== Homo sapiens ZNF292, Zinc finger protein 292 ==

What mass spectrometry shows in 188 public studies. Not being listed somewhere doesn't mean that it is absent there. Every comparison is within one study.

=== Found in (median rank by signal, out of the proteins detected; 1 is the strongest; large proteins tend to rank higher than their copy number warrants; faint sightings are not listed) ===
* iPSC-derived neural cells: no. 730 of 8300 (1 study)
* D283 Med cells: no. 820 of 9600 (1 study)
* JJN-3 cells: no. 990 of 8400 (1 study)
* iPSC-derived neuronal cells: no. 1100 of 7600 (1 study)
* NCI-H929 cells: no. 1400 of 8500 (1 study)
* RC-K8 cells: no. 1500 of 7800 (1 study)
* KBM-7 cells: no. 1500 of 7500 (1 study)
* urothelial cells: no. 1600 of 7500 (1 study)
* OCI-Ly1 cells: no. 2200 of 7900 (1 study)
* OCI-AML2 cells: no. 1300 of 2700 (1 study)
* NALM-6 cells: no. 2400 of 8100 (1 study)
* iPSC-derived midbrain progenitor cells: no. 2200 of 6700 (1 study)
* hCMEC/D3 cells: no. 1600 of 3200 (1 study)
* CD34+ hematopoietic stem/progenitor cells: no. 2400 of 7000 (1 study)
* renal proximal tubular epithelial cells: no. 2600 of 7500 (1 study)
* renal proximal tubular epithelial cells (Homo sapiens with BK polyomavirus): no. 2700 of 7500 (1 study)
* urothelial cells (Homo sapiens with BK polyomavirus): no. 2800 of 7500 (1 study)
* brain organoids (Homo sapiens with Oropouche virus): no. 2300 of 5200 (1 study)
* embryoid bodies: no. 2700 of 7200 (1 study)
* TIG-3 cells: no. 2700 of 6700 (1 study)
* hESC-derived organoids: no. 2800 of 7200 (1 study)
* KCNR cells: no. 3100 of 8700 (1 study)
* Jurkat cells: no. 2900 of 7100 (4 studies, 1500 to 5200)
* mesenchymal stem cells: no. 3100 of 6900 (2 studies, 2400 to 3800)
* HaCaT cells (Homo sapiens with Human alphaherpesvirus 1): no. 3000 of 6600 (1 study)
* Flp-In T-REx 293 cells: no. 3400 of 8300 (1 study)
* U937 cells: no. 3200 of 7300 (1 study)
* T-ALL cells: no. 3400 of 7500 (1 study)
* COR-L24 cells: no. 3700 of 8500 (1 study)
* SH-SY5Y cells: no. 3600 of 8100 (8 studies, middle half 3300 to 4400)
* fibroblasts: no. 3500 of 7600 (1 study)
* HAP1 cells: no. 3500 of 7200 (5 studies, 1800 to 5000)
* MAST109 cells: no. 3800 of 8700 (1 study)
* LS180 cells: no. 4300 of 11000 (1 study)
* MDA-MB-468 cells: no. 4400 of 11000 (1 study)
* SEM cells: no. 3800 of 8100 (1 study)
* neural progenitor cells: no. 3600 of 7300 (3 studies, 1100 to 4300)
* OVCAR-8 cells: no. 3300 of 6000 (1 study)
* glioma stem cells: no. 3900 of 8500 (2 studies, 3400 to 4500)
* Merkel cell carcinoma xenograft tumor (Homo sapiens with Mus musculus): no. 4400 of 11000 (1 study)
* HT-29 cells: no. 4100 of 9100 (3 studies, 3000 to 5800)
* THP-1 cells: no. 3100 of 4800 (3 studies, 1100 to 4700)
* dentate gyrus: no. 3100 of 4900 (1 study)
* 1321N1 cells: no. 4600 of 11000 (1 study)
* embryonic stem cells: no. 4000 of 8000 (4 studies, 3000 to 4400)
* HMC3 cells: no. 4100 of 8100 (2 studies, 3100 to 5000)
* NCI-H660 cells: no. 4400 of 9500 (1 study)
* HT-1080 cells: no. 4200 of 8500 (2 studies, 3500 to 4900)
* CD4+ T cells: no. 4000 of 7700 (2 studies, 2700 to 5300)
* germinal vesicle oocytes: no. 3600 of 6000 (1 study)
* KYSE-270 cells: no. 4300 of 8300 (1 study)
* brain microvascular endothelial cells: no. 3300 of 4900 (1 study)
* induced neurons: no. 4300 of 8100 (2 studies, 2600 to 5900)
* 22Rv1 cells: no. 4100 of 7300 (1 study)
* SK-N-BE(2) cells: no. 3500 of 5600 (1 study)
* induced pluripotent stem cells: no. 4200 of 7700 (4 studies, 2400 to 5500)
* iPSC-derived dopaminergic neurons: no. 4500 of 8800 (1 study)
* cerebral organoids: no. 4200 of 7700 (2 studies, 4000 to 4400)
* MCF7 cells: no. 4200 of 7800 (7 studies, 840 to 6100)
* BE(2)-C cells: no. 4100 of 7400 (1 study)
* bone marrow plasma cells: no. 3700 of 5900 (1 study)
* iPSC-derived cardiomyocytes: no. 5100 of 11000 (1 study)
* HEK293 cells: no. 4300 of 7800 (12 studies, middle half 3600 to 5400)
* skin tumor: no. 3900 of 6500 (1 study)
* KM12SM cells: no. 4000 of 6700 (1 study)
* IMR-90 cells: no. 4500 of 8500 (1 study)
* Mast97 cells: no. 4500 of 8700 (1 study)
* MDA-MB-231 cells: no. 4200 of 7500 (6 studies, 3700 to 5200)
* U1 cells (Homo sapiens with Human immunodeficiency virus 1): no. 3900 of 6400 (1 study)
* SK-MEL-28 cells: no. 5200 of 11000 (1 study)
* KM12C cells: no. 4100 of 6800 (1 study)
* HaCaT cells: no. 4500 of 8100 (2 studies, 2800 to 6200)
* RKO cells: no. 4200 of 7100 (2 studies, 4100 to 4400)
* HepG2 cells: no. 4700 of 8500 (3 studies, 4200 to 6000)
* K562 cells: no. 4600 of 8200 (2 studies, 4200 to 5000)
* HL-60 cells: no. 3900 of 5900 (1 study)
* neurons: no. 3800 of 5800 (1 study)
* double-positive cells: no. 3900 of 5800 (1 study)
* PANC-1 cells: no. 4700 of 8400 (1 study)
* blastocyst: no. 4000 of 5800 (1 study)
* Huh7 cells: no. 4600 of 7500 (6 studies, 4200 to 5400)
* Huh7 cells (Homo sapiens with Severe acute respiratory syndrome coronavirus 2): no. 4600 of 7600 (1 study)
* SU.86.86 cells: no. 4800 of 7900 (1 study)
* 293T cells: no. 4700 of 7600 (1 study)
* 293T cells (Homo sapiens with Severe acute respiratory syndrome coronavirus 2): no. 4700 of 7600 (1 study)
* proximal tubular epithelial cells: no. 4300 of 6400 (1 study)
* Huh7 cells (Homo sapiens with MERS coronavirus): no. 4500 of 6900 (1 study)
* foreskin fibroblasts: no. 4700 of 7200 (1 study)
* iPSC-derived cardiac cells: no. 4600 of 6800 (1 study)
* A375 cells: no. 5100 of 8500 (2 studies, 4400 to 5800)
* ARPE-19 cells: no. 5100 of 8300 (1 study)
* NB1 cells: no. 5100 of 8300 (2 studies, 4600 to 5600)
* MelJuSo cells: no. 4600 of 6700 (1 study)
* colon organoids: no. 4900 of 7500 (1 study)
* HCT116 cells: no. 5300 of 8700 (5 studies, 1800 to 5900)
* MD55A3 cells: no. 5000 of 7700 (1 study)
* SNU-423 cells: no. 4600 of 6600 (1 study)
* BT-20 cells: no. 5200 of 8100 (1 study)
* SW620 cells: no. 5200 of 7900 (1 study)
* EBC-1 cells: no. 4900 of 7100 (1 study)
* HEK293 Flp-In cells: no. 5400 of 8400 (1 study)
* SUM159PT cells: no. 5000 of 7200 (1 study)
* medulloblastoma: no. 5300 of 8200 (1 study)
* medulloblastoma tumor: no. 5400 of 8300 (1 study)
* MEL202 R625G-DEG cells: no. 5300 of 7900 (1 study)
* HEK293T cells: no. 5400 of 8100 (6 studies, 1300 to 6500)
* TT cells: no. 5500 of 8100 (1 study)
* lentoid bodies: no. 5700 of 8700 (1 study)
* T-REx-293 cells: no. 5900 of 8900 (1 study)
* cultured cancer cells: no. 5700 of 8300 (1 study)
* LP-1 cells: no. 5700 of 8100 (1 study)
* SNU-C5 cells (Homo sapiens with Escherichia coli): no. 6200 of 9100 (1 study)
* trophectoderm-like cells: no. 6000 of 8600 (1 study)

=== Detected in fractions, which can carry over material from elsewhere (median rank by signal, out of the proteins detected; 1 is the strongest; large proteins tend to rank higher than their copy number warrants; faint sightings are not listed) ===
* Huh7 cells, nucleus: no. 510 of 4200 (1 study)
* HEK293 cells, chromatin: no. 840 of 4500 (1 study)

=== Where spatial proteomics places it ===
* nucleus: NCI-H1975 cells, NCI-H2009 cells, NCI-H727 cells, HEK293 cells, iNeurons
* nucleus, including speckles: HCC827 cells, NCI-H322 cells
* nucleus, including nucleolus: MCF7 cells, U251 cells

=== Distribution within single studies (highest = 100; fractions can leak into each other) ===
* CAL-51 cells 100, MCF7 cells 80, MDA-MB-157 cells 79, SUM149PT cells 76, down to HCC38 cells 49
* HCC2157 cells 100, BT-549 cells 74, MDA-MB-468 cells 70, HCC1599 cells 69, down to MDA-MB-453 cells 54
* embryoid bodies 100, induced pluripotent stem cells 68, foreskin fibroblasts 43
* embryoid bodies 100, embryonic stem cells 77, foreskin fibroblasts 55
* KARPAS-45 cells 100, NALL-1 cells 93, COG-LL-319h cells 87, SUP-B15 cells 87, down to MN-60 cells 32
* COR-L24 cells 100, KYSE-270 cells 62, SU.86.86 cells 44, TT cells 33
* fractions of neural stem cells: nucleus 100, whole 24, cytosol 17

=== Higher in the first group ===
* CR-1-31-B (10 nM, 36 h) vs DMSO — human A375 melanoma cells — 1.9× (n=4)
* EBV infection (7 days) vs uninfected — primary B cells isolated from human peripheral blood and cultured — 1.3× (n=3)
* EBV infection (14 days) vs uninfected — primary B cells isolated from human peripheral blood and cultured — 1.4× (n=3)
* 14 days of differentiation (PBS) vs undifferentiated — human neural stem cells differentiated in culture for 14 days vs human neural stem cells in culture — 1.6× (n=3)
* embryoid bodies vs iPSCs — embryoid bodies differentiated from human hi12 iPSCs vs human hi12 induced pluripotent stem cells — 1.5× (n=3)
* indisulam (24 h) vs DMSO — human HCT116 cells — 1.9× (n=6)
* cPDS vs untreated — human HEK293T cells — 1.6× (n=5)
* Torin vs untreated, in quintuple ER-phagy receptor knockout — day-12 induced neurons derived from human H9 embryonic stem cells — 1.4× (n=3)
* iPSC 201B7 vs parental dermal fibroblasts — human induced pluripotent stem cells 201B7 vs human dermal fibroblasts HDF1388 in culture — quantified only in iPSC (n=3)
* lesional psoriasis skin vs healthy control skin — laser-microdissected inner epidermis (excluding stratum corneum) of human skin biopsies — 2.3× (n=8)
* day 3 of neuronal differentiation vs undifferentiated iPSCs — human KOLF2.1J iPSCs differentiated into neurons in culture — 1.8× (n=5)
* day 7 of neuronal differentiation vs undifferentiated iPSCs — human KOLF2.1J iPSCs differentiated into neurons in culture — 2.1× (n=5)
* day 5 vs day 0 of doxycycline-induced NGN3 differentiation — human NGN3-inducible iPSC-derived neurons (NGN3m line) differentiated in culture — 2.7× (n=3)
* day 5 vs day 3 of doxycycline-induced NGN3 differentiation — human NGN3-inducible iPSC-derived neurons (NGN3m line) differentiated in culture — 2.7× (n=3)
* day 4 of differentiation vs day 0 iPSCs — human Ff-I01 iPSCs differentiated into hepatocyte-like cells in 2D culture — 1.5× (n=2)
* day 7 of differentiation vs day 0 iPSCs — human Ff-I01 iPSCs differentiated into hepatocyte-like cells in 2D culture — 1.8× (n=3)
* day 9 of differentiation vs day 0 iPSCs — human Ff-I01 iPSCs differentiated into hepatocyte-like cells in 2D culture — 1.5× (n=3)
* day 11 of differentiation vs day 0 iPSCs — human Ff-I01 iPSCs differentiated into hepatocyte-like cells in 2D culture — 1.3× (n=3)
* compound T (48 h) vs DMSO — human LNCaP cells — 1.6× (n=3)
* squamous cell carcinoma vs adenocarcinoma — early-stage non-small cell lung cancer tumours — 1.3× (n=32)
* large cell neuroendocrine carcinoma vs adenocarcinoma — early-stage non-small cell lung cancer tumours — 2.2× (n=10)
* E14 (1 µM, 18 h) vs DMSO — human MM.1S multiple myeloma cells — 1.7× (n=4)
* IFN-γ (48 h) vs no IFN-γ, both with PTP4A1 siRNA — human NCI-H1944 lung adenocarcinoma cells — 1.3× (n=3)
* day 8 vs day 0 of neuronal induction, 3D culture — human ReNcell neural stem cells differentiated into neurons — 1.4× (n=2)
* 8 days vs 0 min of differentiation — human pluripotent stem cells differentiating into cerebral organoids — 1.3× (n=4)
* hypoxia vs normoxia, both at pH 7.4 — human SW1222 colorectal cancer cells — 1.6× (n=3)
* SW620 vs SW480 cells — human SW620 colorectal adenocarcinoma cells vs human SW480 colorectal adenocarcinoma cells — 1.4× (n=3)

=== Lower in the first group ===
* SARS-CoV-2 infection (24 h) vs mock — human Calu-3 cells — 1.5× (n=3)
* IMT1 (96 h) vs untreated — cultured human cancer cells — 1.3× (n=5)
* 5 µM FRB44 vs untreated — patient-derived GNS166 glioma stem cells cultured as adherent neural stem cell cultures — 1.7× (n=4)
* 5 µM FRB56 vs untreated — patient-derived GNS166 glioma stem cells cultured as adherent neural stem cell cultures — 1.6× (n=4)
* gefitinib-resistant HCC827/GR vs parental HCC827 — human HCC827 lung adenocarcinoma cells — 1.8× (n=3)
* auxin-induced UPF1 depletion (24 h) vs DMSO — human HCT116 cells with auxin-inducible degron-tagged UPF1 — 1.7× (n=4)
* cycloheximide (100 µg/ml, 24 h) vs DMSO — human HEK293 cells — 1.3× (n=3)
* replicative senescent vs proliferative — NP-40-insoluble fraction of human IMR90 lung fibroblasts — 1.9× (n=4)
* replicative senescent vs proliferative, both ATP-supplemented — NP-40-insoluble fraction of human IMR90 lung fibroblasts — 1.9× (n=4)
* serum starvation (0.01% FBS, 1 day) vs complete medium — proliferative early-passage human IMR90 lung fibroblasts — 2.1× (n=3)
* replicative senescence vs proliferative, both treated with 8 uM Bortezomib for 4 h — human IMR90 lung fibroblasts — 1.5× (n=4)
* day 2 vs day 0 of neuronal differentiation — H9 human embryonic stem cells differentiating into induced neurons by NGN2 induction — 1.6× (n=2)
* day 4 vs day 0 of neuronal differentiation — H9 human embryonic stem cells differentiating into induced neurons by NGN2 induction — 1.4× (n=2)
* day 6 vs day 0 of neuronal differentiation — H9 human embryonic stem cells differentiating into induced neurons by NGN2 induction — 1.3× (n=2)
* day 17 of differentiation vs day 0 — human induced pluripotent stem cells differentiated into keratinocytes in culture — 1.6× (n=5)
* day 21 of differentiation vs day 0 iPSCs — human Ff-I01 iPSCs differentiated into hepatocyte-like cells in 2D culture — 1.6× (n=3)
* palbociclib (7 days) vs DMSO, in serum-containing medium — human MDA-MB-231 breast cancer cells — 1.5× (n=2)
* palbociclib (7 days) vs DMSO, serum-free medium for the last 24 h — human MDA-MB-231 breast cancer cells — 1.6× (n=3)
* RMC-7977 (168 h) vs DMSO — human PANC-1 pancreatic cancer cells — 1.7× (n=3)
* 12 h after enzymatic dissociation vs undissociated monolayer — human induced pluripotent stem cell-derived retinal pigment epithelium monolayers — 1.4× (n=3)
* differentiation for 10 days vs undifferentiated, wild type — human SH-SY5Y neuroblastoma cells — 1.7× (n=3)
* prostratin vs untreated — human U1 promonocytic cells latently infected with HIV-1 — 1.5× (n=3)
* etoposide-resistant WERI-ETOR vs parental WERI-RB1 — human WERI-RB1 retinoblastoma cells — 2.3× (n=5)

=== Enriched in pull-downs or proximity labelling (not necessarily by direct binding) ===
* PU.1-BirA vs NLS-BirA — BirA fusion streptavidin pull-downs from human CTV-1 cells — 3.5× (n=3)
* PU.1 ΔQ-BirA vs NLS-BirA — BirA fusion streptavidin pull-downs from human CTV-1 cells — 2.8× (n=3)
* guanidine-extracted ECM-enriched fraction vs tissue lysis buffer soluble fraction — engineered vascular tissues (fibrin-based 3D hydrogels) from primary human aortic smooth muscle cells, deglycosylated — 6× (n=7)
* ZNF746 miniTurbo pull-down (DMSO) vs NLS-miniTurbo control — streptavidin pull-downs of biotinylated proteins from human HEK293T cells expressing miniTurbo fusions — quantified only in ZNF746 DMSO (n=3)
* EMC1-myc (Bpa variants) pull-down vs empty vector control — anti-myc pull-downs from human HEK293T cells — 3.9× (n=4)
* IRF9-TurboID vs TurboID-GFP, both with IFN-α2 for 120 min — streptavidin pull-downs of biotinylated proteins from human MRC-5/hTERT lung fibroblasts expressing TurboID fusions — quantified only in IRF9 120 min (n=3)
* EVI1 IP vs IgG IP, in 4x PLASS control cells — anti-EVI1 immunoprecipitates from nuclear lysates of human MUTZ3 cells vs IgG control immunoprecipitates from nuclear lysates of human MUTZ3 cells — quantified only in EVI1 IP PLASS (n=3)
* EVI1 IP vs IgG IP, in 4x PLDLS cells — anti-EVI1 immunoprecipitates from nuclear lysates of human MUTZ3 cells vs IgG control immunoprecipitates from nuclear lysates of human MUTZ3 cells — quantified only in EVI1 IP PLDLS (n=3)
* C/EBPα p42-BirA vs BirA alone — neutravidin pull-downs of biotinylated proteins from human NB4 cells expressing BirA ligase — 35× (n=8)
* C/EBPα p30-BirA vs BirA alone — neutravidin pull-downs of biotinylated proteins from human NB4 cells expressing BirA ligase — 33× (n=4)
* FOXA1-BioID vs GFP-BioID — streptavidin pull-downs of BioID fusions from human NCI-H660 cells — 3.9× (n=3)
* FOXA2-BioID vs GFP-BioID — streptavidin pull-downs of BioID fusions from human NCI-H660 cells — 4.7× (n=3)
* EZH2 ProtA-TurboID vs IgG control, after DMSO — human NCI-H69 small cell lung cancer cells — 4.3× (n=3)
* anti-SUMO2/3 IP vs control IgG IP, in wild-type cells — immunoprecipitates from human U2OS cells — quantified only in WT SUMO2/3 IP (n=3)
* anti-SUMO2/3 IP vs control IgG IP, in SENP3 knockout cells — immunoprecipitates from human U2OS cells — quantified only in KO SUMO2/3 IP (n=3)
* H3K9me3-targeted ProtA-Turbo vs IgG-targeted control — streptavidin pull-downs after antibody-targeted ProtA-Turbo biotinylation in human U937 cells — 10× (n=3)
* TurboID-MAFG proximity labeling vs TurboID-NLS control — streptavidin pull-downs of biotinylated proteins from human WM164 melanoma cells expressing TurboID — 6× (n=3)

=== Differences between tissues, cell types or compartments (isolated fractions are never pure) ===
* nucleus vs cytosol, resting cells — Homo sapiens CD4+ T cells — 7.4× higher (n=3)
* fibroblasts vs iPSCs — Homo sapiens — 1.6× lower (n=3)
* foreskin fibroblasts vs H9 embryonic stem cells — Homo sapiens — 1.4× lower (n=3)
* nuclear fraction vs cytoplasmic fraction — Homo sapiens HEK293F cells — quantified only in nucleus input (n=4)
* HT-29 cells vs iPSCs — Homo sapiens — 1.5× lower (n=3)
* nucleus vs whole cell input — human neural stem cells — 4.2× higher (n=4)
* nucleus vs cytosol — human neural stem cells — 5× higher (n=4)
* RKO cells vs iPSCs — Homo sapiens — 1.5× lower (n=3)

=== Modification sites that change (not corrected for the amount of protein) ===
* K1342 acetylation (O60281): HDAC3 knockout with catalytically inactive HDAC3 vs wild type — human HAP1 cells — 1.3× higher (n=3)
* K2042 acetylation (O60281): MS-275 (3 µM, 24 h) vs untreated — human HAP1 cells — 1.5× lower (n=3)
* K2537 acetylation (O60281): MS-275 (3 µM, 24 h) vs untreated — human HAP1 cells — 1.4× higher (n=3)
* K2537 acetylation (O60281): HDAC3 knockout with catalytically inactive HDAC3 vs wild type — human HAP1 cells — 1.9× higher (n=3)
* K2549 acetylation (O60281): HDAC3 knockout with catalytically inactive HDAC3 vs wild type — human HAP1 cells — 2.1× higher (n=3)
* K2612 acetylation (O60281): MS-275 (3 µM, 24 h) vs untreated — human HAP1 cells — 1.9× lower (n=3)
* K2612 acetylation (O60281): HDAC3 knockout with catalytically inactive HDAC3 vs wild type — human HAP1 cells — 2× higher (n=3)
* K2620 acetylation (O60281): MS-275 (3 µM, 6 h) vs untreated — human HAP1 cells — 1.3× higher (n=3)
* K2620 acetylation (O60281): HDAC3 knockout with catalytically inactive HDAC3 vs wild type — human HAP1 cells — 2× higher (n=3)
* K2633 acetylation (O60281): MS-275 (3 µM, 24 h) vs untreated — human HAP1 cells — 1.8× lower (n=3)
* K2633 acetylation (O60281): HDAC3 knockout with catalytically inactive HDAC3 vs wild type — human HAP1 cells — 1.6× higher (n=3)
* K2716 acetylation (O60281): HDAC3 knockout with catalytically inactive HDAC3 vs wild type — human HAP1 cells — 1.7× higher (n=3)
* K674 acetylation (O60281): HDAC3 knockout with catalytically inactive HDAC3 vs wild type — human HAP1 cells — 1.9× higher (n=3)
* S1159 phosphorylation (O60281): 10% serum (10 min) vs untreated — human BT-474 cells — 1.8× higher (n=4)
* S1159 phosphorylation (O60281): 10% serum (10 min) vs untreated — human cardiac myocytes (HCM) in culture — 58× higher (n=4)
* S1159 phosphorylation (O60281): 10% serum (10 min) vs untreated — human DLD-1 cells — 2× higher (n=4)
* S1159 phosphorylation (O60281): 10% serum (10 min) vs untreated — human ML-1 cells — 2.3× higher (n=4)
* S1159 phosphorylation (O60281): vvDD-IL2 vaccinia virus infection vs mock — human PANC-1 pancreatic carcinoma cells — 1.7× higher (n=4)
* S1644 phosphorylation (O60281): additional 10% serum (10 min) vs untreated — human SU-DHL-4 cells — 8.8× lower (n=4)
* S1809 phosphorylation (O60281): 10% serum (10 min) vs untreated — human BT-474 cells — 11× higher (n=4)
* S2154 phosphorylation (O60281): 4 days vs 0 min of differentiation — human pluripotent stem cells differentiating into cerebral organoids — 1.6× higher (n=4)